## C17F4.7 MD-2-related lipid-recognition domain-containing protein, Caenorhabditis elegans [Q9BKP8]

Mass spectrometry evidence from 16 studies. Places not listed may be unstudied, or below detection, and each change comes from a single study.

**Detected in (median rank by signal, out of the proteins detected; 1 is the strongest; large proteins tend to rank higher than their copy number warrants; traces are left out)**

- whole body	no. 490 of 5100 (5 studies, 350 to 760)
- young adult	no. 1300 of 4900 (1 study)
- whole animal	no. 1300 of 4700 (4 studies, 1000 to 3200)
- L4 larva	no. 950 of 1700 (1 study)
- whole organism	no. 1500 of 4000 (4 studies, 120 to 2500)
- adult worm	no. 1200 of 2100 (1 study)

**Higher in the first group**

- adult day 10 vs adult day 1 [single whole adult Caenorhabditis elegans worms]: 3.3× (n=10)
- adult day 5 vs adult day 1 [single whole adult Caenorhabditis elegans worms]: 4.8× (n=11)
- UV-B (60 mJ/cm2, 6 h) vs mock treatment [whole L1 larvae of Caenorhabditis elegans (wild type N2)]: 2.6× (n=5)
- UV-B (60 mJ/cm2, 6 h) vs mock treatment [whole L1 larvae of Caenorhabditis elegans lin-52(n771) mutants]: 2.4× (n=5)
- daf-2(e1370) vs wild type, both at day 15 of adulthood [whole adult C. elegans worms]: 2.6× (n=4)

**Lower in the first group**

- mobility class C vs mobility class A [single whole aged Caenorhabditis elegans worms]: 2.2× (n=10)
- ncl-1 RNAi vs control RNAi at adult day 6 [whole adult Caenorhabditis elegans worms fed E. coli HT115]: 1.8× (n=5)
- ncl-1 RNAi vs control RNAi at adult day 12 [whole adult Caenorhabditis elegans worms fed E. coli HT115]: 1.6× (n=5)